NADPH:adrenodoxin oxidoreductase, mitochondrial (FDXR), Macaca fascicularis

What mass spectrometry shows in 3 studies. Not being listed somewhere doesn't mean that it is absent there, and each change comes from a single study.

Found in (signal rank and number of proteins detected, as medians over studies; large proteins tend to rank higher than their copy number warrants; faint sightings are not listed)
  liver [rank 1700 of 4300 (1 study)]
  cerebral cortex [rank 2300 of 5300 (1 study)]
  spinal cord [rank 2300 of 5200 (1 study)]

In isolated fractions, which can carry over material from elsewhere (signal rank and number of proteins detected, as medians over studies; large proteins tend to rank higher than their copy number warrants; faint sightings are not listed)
  cerebral cortex, synaptosomes [rank 1600 of 7900 (1 study)]